Title: MGM1 (dynamin GTPase), Candida albicans

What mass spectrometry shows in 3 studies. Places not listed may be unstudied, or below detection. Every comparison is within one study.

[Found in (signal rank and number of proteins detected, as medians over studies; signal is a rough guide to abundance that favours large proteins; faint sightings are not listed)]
cultured cells; rank 2200 of 4300 (1 study)
bone marrow-derived macrophages (Mus musculus with Candida albicans); rank 5500 of 9300 (1 study)

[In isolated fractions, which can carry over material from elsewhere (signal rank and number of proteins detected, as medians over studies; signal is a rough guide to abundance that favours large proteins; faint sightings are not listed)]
cultured cells, mitochondria; rank 290 of 2000 (1 study)